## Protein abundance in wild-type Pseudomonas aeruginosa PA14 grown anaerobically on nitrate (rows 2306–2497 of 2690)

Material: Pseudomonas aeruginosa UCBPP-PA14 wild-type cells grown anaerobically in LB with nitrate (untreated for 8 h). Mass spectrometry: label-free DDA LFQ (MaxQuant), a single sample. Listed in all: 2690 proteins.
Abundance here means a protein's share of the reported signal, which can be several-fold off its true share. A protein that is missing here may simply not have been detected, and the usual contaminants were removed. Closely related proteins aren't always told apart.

2306. lsfA, Alkyl hydroperoxide reductase C [A0A0H2ZEH5] — 8.7 ppm
2307. pcrH, Regulatory protein PcrH [A0A0H2Z9G1] — 8.7 ppm
2308. PA14_22310, AB hydrolase-1 domain-containing protein [A0A0H2ZDV6] — 8.7 ppm
2309. PA14_14360, Putative sodium/sulphate transporter [A0A0H2ZFA4] — 8.6 ppm
2310. tgt, Queuine tRNA-ribosyltransferase [Q02RX7] — 8.6 ppm
2311. PA14_45400, Flg_hook domain-containing protein [A0A0H2Z7Q5] — 8.6 ppm
2312. pxpA, 5-oxoprolinase subunit A [A0A0H2ZKC5] — 8.6 ppm
2313. PA14_30390, Putative sulphur reductase protein [A0A0H2ZC54] — 8.5 ppm
2314. PA14_65380, t(6)A37 threonylcarbamoyladenosine biosynthesis protein TsaE [A0A0H2ZIH8] — 8.5 ppm
2315. PA14_07310, Putative hydrolase [A0A0H2ZL89] — 8.5 ppm
2316. PA14_21130, Putative outer membrane lipoprotein [A0A0H2ZE45] — 8.5 ppm
2317. PA14_13150, Putative transcriptional regulator [A0A0H2ZED9] — 8.5 ppm
2318. znuC, Zinc import ATP-binding protein ZnuC [Q02DK9] — 8.5 ppm
2319. phnC2, Phosphonates import ATP-binding protein PhnC 2 [Q02QE8] — 8.5 ppm
2320. pilS, Histidine kinase [A0A0H2ZHB7] — 8.4 ppm
2321. PA14_26610, Anti-sigma factor SbrR [A0A0H2ZCX6] — 8.4 ppm
2322. PA14_49540, R2K_3 domain-containing protein [A0A0H2Z6X5] — 8.4 ppm
2323. PA14_21680, Transcriptional regulator [A0A0H2ZE04] — 8.4 ppm
2324. PA14_27570, Putative GAF domain-containing protein [A0A0H2ZCH1] — 8.3 ppm
2325. PA14_28500, Acetyl-CoA carboxylase alpha subunit [A0A0H2ZB93] — 8.3 ppm
2326. PA14_49350, ThiF domain-containing protein [A0A0H2Z8B6] — 8.3 ppm
2327. PA14_29320, Putative NADH dehydrogenase, FAD-containing subunit [A0A0H2ZCE3] — 8.3 ppm
2328. PA14_30370, Sulfurtransferase [A0A0H2ZC57] — 8.3 ppm
2329. fixI, Putative cation-transporting P-type ATPase [A0A0H2Z8T0] — 8.3 ppm
2330. PA14_52070, Probable transcriptional regulator [A0A0H2Z753] — 8.3 ppm
2331. dppA2, Di/tripeptide-binding protein 2 [A0A0H2ZGW2] — 8.3 ppm
2332. PA14_70770, Putative metal ion transporter [A0A0H2ZJ73] — 8.3 ppm
2333. PA14_53980, 2-methylaconitate cis-trans isomerase PrpF [A0A0H2Z720] — 8.3 ppm
2334. PA14_60110, dUTPase domain-containing protein [A0A0H2ZG88] — 8.2 ppm
2335. PA14_19860, Transglut_core2 domain-containing protein [A0A0H2ZE96] — 8.2 ppm
2336. wbpX, Glycosyltransferase WbpX [A0A0H2ZIJ7] — 8.2 ppm
2337. fleR, Two-component response regulator [A0A0H2Z839] — 8.2 ppm
2338. PA14_21860, Sel1 repeat family protein [A0A0H2ZDZ1] — 8.2 ppm
2339. pilW, Type 4 fimbrial biogenesis protein PilW [A0A0H2ZHD1] — 8.2 ppm
2340. PA14_71000, Putative lycine betaine/L-proline ABC transporter, ATP-binding subunit [A0A0H2ZJ80] — 8.2 ppm
2341. PA14_41810, Putative transcriptional regulator [A0A0H2Z9T4] — 8.1 ppm
2342. PA14_04030, Putative lysophospholipase [A0A0H2ZJV5] — 8.1 ppm
2343. PA14_15360, Uncharacterized protein [A0A0H2ZF48] — 8.1 ppm
2344. PA14_13680, Putative short-chain dehydrogenase [A0A0H2ZEA2] — 8.1 ppm
2345. PA14_65160, Putative membrane protein [A0A0H2ZI75] — 8.1 ppm
2346. PA14_06260, Putative transcriptional regulator, LysR family [A0A0H2ZLG4] — 8.1 ppm
2347. PA14_31470, Putative acyl-CoA synthetases (AMP-forming) [A0A0H2ZBW9] — 8.1 ppm
2348. cmoB, tRNA U34 carboxymethyltransferase [Q02HS6] — 8 ppm
2349. PA14_28320, Putative transcriptional regulator, TetR family [A0A0H2ZCB1] — 8 ppm
2350. rhs, RHS repeat protein [A0A0H2ZCC4] — 8 ppm
2351. PA14_25420, PilZ domain-containing protein [A0A0H2ZBV1] — 8 ppm
2352. PA14_54130, Probable transcriptional regulator [A0A0H2Z5Y6] — 8 ppm
2353. ylbA, Uncharacterized protein [A0A0H2Z7Y1] — 8 ppm
2354. PA14_21070, Putative MerR-family transcriptional regulator [A0A0H2ZE50] — 7.9 ppm
2355. cobI, Precorrin-2 C(20)-methyltransferase [A0A0H2ZCZ6] — 7.9 ppm
2356. motD, Chemotaxis protein, MotD [A0A0H2Z930] — 7.9 ppm
2357. bioH, Putative biotin biosynthesis protein bioH [A0A0H2ZKD0] — 7.9 ppm
2358. nqrC, Na(+)-translocating NADH-quinone reductase subunit C [A0A0H2ZCY5] — 7.8 ppm
2359. PA14_24180, Chromosome partitioning protein ParA [A0A0H2ZDC4] — 7.8 ppm
2360. PA14_43720, Putative transcriptional regulator [A0A0H2Z9E9] — 7.8 ppm
2361. PA14_46750, Exo-alpha-sialidase [A0A0H2Z8T9] — 7.8 ppm
2362. PA14_23630, Putative thioesterase [A0A0H2ZDH0] — 7.8 ppm
2363. ctpL, Putative chemotaxis transducer [A0A0H2ZI02] — 7.8 ppm
2364. PA14_03265, DUF4194 domain-containing protein [A0A0H2ZL66] — 7.8 ppm
2365. PA14_31890, Putative RND efflux transporter [A0A0H2ZBU6] — 7.8 ppm
2366. phaA, Probable NADH dehydrogenase [A0A0H2Z7R2] — 7.7 ppm
2367. xdhB, Xanthine dehydrogenase [A0A0H2Z975] — 7.7 ppm
2368. PA14_43230, DUF5086 domain-containing protein [A0A0H2Z9K8] — 7.7 ppm
2369. yajR, Probable major facilitator superfamily (MFS) transporter [A0A0H2ZLL7] — 7.7 ppm
2370. hvn, Putative halovibrin [A0A0H2ZA63] — 7.6 ppm
2371. plsX, Phosphate acyltransferase [Q02PD2] — 7.6 ppm
2372. tis1, Immune protein Tis1 [A0A0H2ZKA1] — 7.6 ppm
2373. PA14_49020, DNA-binding protein [A0A0H2Z706] — 7.6 ppm
2374. PA14_61980, Chromosome partitioning protein [A0A0H2ZGP9] — 7.6 ppm
2375. PA14_54050, Methyltranfer_dom domain-containing protein [A0A0H2Z716] — 7.6 ppm
2376. rimI, [Ribosomal protein S18]-alanine N-acetyltransferase [A0A0H2ZHR2] — 7.6 ppm
2377. PA14_32520, Putative flavin-dependent oxidoreductase [A0A0H2ZAE8] — 7.6 ppm
2378. cobD, Cobalamin biosynthesis protein CobD [A0A0H2Z8E8] — 7.5 ppm
2379. PA14_38720, Glycolipid-binding domain-containing protein [A0A0H2ZAF7] — 7.5 ppm
2380. PA14_34680, Putative amino acid oxidase [A0A0H2ZB87] — 7.5 ppm
2381. PA14_36550, Biotin carboxylase [A0A0H2ZAT7] — 7.5 ppm
2382. PA14_09790, Putative transcriptional regulator [A0A0H2ZG74] — 7.5 ppm
2383. PA14_13420, Inhibitor of vertebrate lysozyme [A0A0H2ZEB9] — 7.5 ppm
2384. motC, Chemotaxis protein MotC [A0A0H2Z8G4] — 7.4 ppm
2385. yafE, Putative biotin synthesis protein [A0A0H2ZDI6] — 7.4 ppm
2386. ybgC, 4HBT domain-containing protein [A0A0H2Z7G4] — 7.4 ppm
2387. PA14_48730, Putative pirin protein [A0A0H2Z891] — 7.4 ppm
2388. PA14_34830, Putative regulatory protein [A0A0H2ZB80] — 7.4 ppm
2389. PA14_71700, Putative acetyltransferase, GNAT family [A0A0H2ZJL8] — 7.4 ppm
2390. PA14_70110, Putative cardiolipin synthase [A0A0H2ZJ26] — 7.4 ppm
2391. PA14_06950, Putative transcriptional regulator, LuxR family [A0A0H2ZLF2] — 7.3 ppm
2392. bioC, Malonyl-[acyl-carrier protein] O-methyltransferase [A0A0H2ZLC0] — 7.3 ppm
2393. pqsL, Putative FAD-dependent monooxygenase [A0A0H2ZGC7] — 7.3 ppm
2394. PA14_68090, Putative amino acid ABC transporter, permease protein [A0A0H2ZIX8] — 7.3 ppm
2395. PA14_10820, Putative HDIG domain protein [A0A0H2ZET9] — 7.2 ppm
2396. PA14_45210, Putative D-aminopeptidase [A0A0H2Z938] — 7.2 ppm
2397. norR, Putative transcriptional regulator [A0A0H2ZB04] — 7.2 ppm
2398. PA14_44180, Putative transcriptional regulator, lysR family [A0A0H2Z9B9] — 7.1 ppm
2399. PA14_64640, Putative transcriptional regulator, TetR family [A0A0H2ZHZ5] — 7.1 ppm
2400. tatB, Sec-independent protein translocase protein TatB [Q02EU8] — 7.1 ppm
2401. PA14_67840, Putative ABC-type amino acid transporter [A0A0H2ZIL7] — 7.1 ppm
2402. PA14_47440, Putative 2-hydroxyacid dehydrogenase [A0A0H2Z856] — 7.1 ppm
2403. PA14_72030, Class I SAM-dependent methyltransferase [A0A0H2ZJP4] — 7.1 ppm
2404. PA14_46150, Putative hydrolase [A0A0H2Z7L5] — 7 ppm
2405. PA14_26600, Putative sigma-70 factor, ECF subfamily [A0A0H2ZCZ4] — 7 ppm
2406. PA14_27590, Uncharacterized protein [A0A0H2ZCT3] — 7 ppm
2407. rppH, RNA pyrophosphohydrolase [Q02U79] — 7 ppm
2408. ppiC1, Peptidyl-prolyl cis-trans isomerase C1 [A0A0H2ZA78] — 7 ppm
2409. PA14_51480, HPt domain-containing protein [A0A0H2Z7J1] — 6.9 ppm
2410. PA14_61120, Putative xanthine dehydrogenase accessory factor X [A0A0H2ZHA9] — 6.9 ppm
2411. cmaX, Putative cytoplasmic membrane-associated protein [A0A0H2Z9E7] — 6.9 ppm
2412. maiA, Maleylacetoacetate isomerase [A0A0H2ZAE2] — 6.9 ppm
2413. sixA, Putative phosphohistidine phosphatase SixA [A0A0H2Z8Z2] — 6.9 ppm
2414. PA14_00750, Putative aminopeptidase [A0A0H2ZJP6] — 6.8 ppm
2415. cbrA, Histidine kinase [A0A0H2ZHM5] — 6.8 ppm
2416. fliS, Flagellar secretion chaperone FliS [A0A0H2Z6T1] — 6.7 ppm
2417. PA14_12270, DUF218 domain-containing protein [A0A0H2ZFU3] — 6.7 ppm
2418. rnd, Ribonuclease D [A0A0H2Z8K1] — 6.7 ppm
2419. PA14_49070, CoA transferase [A0A0H2Z813] — 6.7 ppm
2420. erpA, Iron-sulfur cluster insertion protein ErpA [Q02TA1] — 6.7 ppm
2421. PA14_72130, CENP-V/GFA domain-containing protein [A0A0H2ZJI1] — 6.7 ppm
2422. PA14_56110, Putative membrane protein [A0A0H2ZG98] — 6.7 ppm
2423. PA14_50900, UPF0225 protein PA14_50900 [Q02IK5] — 6.7 ppm
2424. PA14_48860, DNA-3-methyladenine glycosylase I [A0A0H2Z721] — 6.7 ppm
2425. PA14_56990, Chromosome partitioning protein ParB [A0A0H2ZFJ4] — 6.7 ppm
2426. cpg2, Carboxypeptidase G2 [A0A0H2ZCQ0] — 6.6 ppm
2427. PA14_01510, Putative plasmid stabilisation system protein [A0A0H2ZKD2] — 6.6 ppm
2428. PA14_14530, Cyclic-guanylate-specific phosphodiesterase [A0A0H2ZF90] — 6.6 ppm
2429. aguR, Transcriptional regulator AguR [A0A0H2ZKZ5] — 6.6 ppm
2430. PA14_26570, Putative transcriptional regulator [A0A0H2ZCZ2] — 6.6 ppm
2431. cobT, Nicotinate-nucleotide--dimethylbenzimidazole phosphoribosyltransferase [Q02JC0] — 6.5 ppm
2432. PA14_28770, Shedu protein SduA C-terminal domain-containing protein [A0A0H2ZCG9] — 6.5 ppm
2433. glcE, Glycolate oxidase subunit GlcE [A0A0H2ZIA2] — 6.5 ppm
2434. PA14_67970, Putative dehydrogenase [A0A0H2ZIL3] — 6.5 ppm
2435. PA14_37200, ATPase [A0A0H2ZAJ2] — 6.5 ppm
2436. PA14_12680, Possible short-chain dehydrogenase [A0A0H2ZEH1] — 6.5 ppm
2437. morB, Morphinone reductase [A0A0H2ZD25] — 6.5 ppm
2438. PA14_47420, Metal/formaldehyde-sensitive transcriptional repressor [A0A0H2Z7A2] — 6.4 ppm
2439. PA14_09950, Putative oxidoreductase [A0A0H2ZG54] — 6.4 ppm
2440. phnR, Putative transcriptional regulator, LysR family [A0A0H2Z7B8] — 6.4 ppm
2441. exoT, Exoenzyme T [A0A0H2ZK02] — 6.3 ppm
2442. PA14_31680, Autotransporter assembly factor TamA [A0A0H2ZAJ4] — 6.3 ppm
2443. PA14_60650, 3-phosphate/5-hydroxy nucleic acid ligase [A0A0H2ZHF2] — 6.3 ppm
2444. PA14_14810, Fe-S assembly protein IscX [A0A0H2ZF73] — 6.3 ppm
2445. hutH, Histidine ammonia-lyase [Q02ER8] — 6.3 ppm
2446. arcD, Arginine/ornithine antiporter [A0A0H2ZIY9] — 6.3 ppm
2447. PA14_67440, Putative chlorohydrolase [A0A0H2ZIU2] — 6.3 ppm
2448. PA14_35880, Probable aldehyde dehydrogenase [A0A0H2ZAX2] — 6.3 ppm
2449. PA14_68440, Putative oxidoreductase, molybdopterin-binding [A0A0H2ZIQ3] — 6.3 ppm
2450. lipB, Octanoyltransferase [Q02SG4] — 6.2 ppm
2451. PA14_44830, Putative polysaccharide deacetylase [A0A0H2Z904] — 6.2 ppm
2452. PA14_38220, Putative siderophore-interacting protein [A0A0H2ZAB4] — 6.2 ppm
2453. PA14_50750, 30S ribosomal protein S3 [A0A0H2Z800] — 6.2 ppm
2454. xdhA, Xanthine dehydrogenase [A0A0H2Z8N3] — 6.2 ppm
2455. PA14_71580, DUF3299 domain-containing protein [A0A0H2ZJK9] — 6.2 ppm
2456. PA14_29000, Putative protease [A0A0H2ZCE7] — 6.2 ppm
2457. rnfC, Ion-translocating oxidoreductase complex subunit C [A0A0H2ZEK4] — 6.2 ppm
2458. PA14_28350, AB hydrolase-1 domain-containing protein [A0A0H2ZCK6] — 6.1 ppm
2459. hasR, Haem uptake outer membrane receptor HasR [A0A0H2ZE02] — 6.1 ppm
2460. PA14_05280, Putative pre-16S rRNA nuclease [Q02U08] — 6.1 ppm
2461. PA14_31270, DUF1016 domain-containing protein [A0A0H2ZBR4] — 6.1 ppm
2462. PA14_36420, Histidine kinase [A0A0H2ZAU7] — 6 ppm
2463. PA14_50890, Class I SAM-dependent methyltransferase [A0A0H2Z7R9] — 6 ppm
2464. PA14_37780, DUF218 domain-containing protein [A0A0H2ZAE1] — 6 ppm
2465. PA14_18070, Putative periplasmic metal-binding protein [A0A0H2ZED1] — 6 ppm
2466. flgG, Flagellar basal-body rod protein FlgG [A0A0H2Z825] — 6 ppm
2467. opdB, Putative porin [A0A0H2ZCE0] — 5.9 ppm
2468. yliJ, Probable glutathione S-transferase [A0A0H2ZKT7] — 5.9 ppm
2469. trpG, Anthranilate synthase component II [A0A0H2ZLF8] — 5.9 ppm
2470. hemD, Uroporphyrinogen-III synthase [A0A0H2ZIY8] — 5.9 ppm
2471. fliF, Flagellar M-ring protein [A0A0H2Z6T6] — 5.8 ppm
2472. feoA, Putative iron transport protein [A0A0H2ZGD3] — 5.7 ppm
2473. holC, DNA polymerase holoenzyme chi subunit [A0A0H2ZFA3] — 5.7 ppm
2474. PA14_22460, Putative hydrolase, alpha/beta fold family [A0A0H2ZCG0] — 5.7 ppm
2475. trpD, Anthranilate phosphoribosyltransferase [Q02TB6] — 5.7 ppm
2476. PA14_43030, Type VI secretion system contractile sheath large subunit [A0A0H2Z9C1] — 5.6 ppm
2477. mltA, Membrane-bound lytic murein transglycosylase A [A0A0H2Z8H2] — 5.6 ppm
2478. PA14_05480, Putative monoamine oxidase [A0A0H2ZKJ4] — 5.6 ppm
2479. PA14_23700, Transcriptional regulator, LysR family [A0A0H2ZDL4] — 5.6 ppm
2480. phaE, Uncharacterized protein [A0A0H2Z803] — 5.6 ppm
2481. PA14_58820, FAD/FMN-containing dehydrogenase [A0A0H2ZGZ0] — 5.5 ppm
2482. uvrC, UvrABC system protein C [Q02N77] — 5.5 ppm
2483. PA14_66350, Putative acyl-CoA dehydrogenase [A0A0H2ZIN3] — 5.5 ppm
2484. ubiX, Flavin prenyltransferase UbiX [A0A0H2ZFJ1] — 5.5 ppm
2485. PA14_16330, WG repeat-containing protein [A0A0H2ZF28] — 5.5 ppm
2486. PA14_50940, WHy domain-containing protein [A0A0H2Z7F9] — 5.5 ppm
2487. PA14_46290, Putative transcriptional regulator, TetR family [A0A0H2Z8B5] — 5.5 ppm
2488. PA14_30760, Putative acetyltransferase [A0A0H2ZBX6] — 5.4 ppm
2489. PA14_22410, N-acetyltransferase [A0A0H2ZDS0] — 5.4 ppm
2490. PA14_69050, EVE domain-containing protein [A0A0H2ZIT4] — 5.4 ppm
2491. PA14_44820, 5-hydroxyisourate hydrolase [A0A0H2Z968] — 5.4 ppm
2492. PA14_72980, Putative GTPases (G3E family) [A0A0H2ZJV4] — 5.4 ppm
2493. PA14_04700, Sel1 repeat family protein [A0A0H2ZL48] — 5.4 ppm
2494. PA14_50760, Putative glycerate kinase [A0A0H2Z7H1] — 5.3 ppm
2495. PA14_36390, Putative methylase [A0A0H2ZAN5] — 5.3 ppm
2496. PA14_26140, Putative transcriptional regulator [A0A0H2ZCS5] — 5.3 ppm
2497. flgI, Flagellar P-ring protein [Q02IQ1] — 5.2 ppm